== Caenorhabditis elegans erv-46 – Yeast ERV (ER to Golgi transport Vesicle protein) homolog ==

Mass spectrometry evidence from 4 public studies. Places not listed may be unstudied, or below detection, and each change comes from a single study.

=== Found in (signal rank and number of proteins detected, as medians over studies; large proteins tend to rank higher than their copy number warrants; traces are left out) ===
- whole organism	#2500 of 3800 (1 study)
- young adult	#3100 of 4900 (1 study)
- whole animal	#3600 of 6000 (1 study)

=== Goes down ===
- UV-B (60 mJ/cm2, 6 h) vs mock treatment, in whole L1 larvae of Caenorhabditis elegans (wild type N2): 1.7-fold (n=5)
- UV-B (60 mJ/cm2, 6 h) vs mock treatment, in whole L1 larvae of Caenorhabditis elegans lin-52(n771) mutants: 1.6-fold (n=5)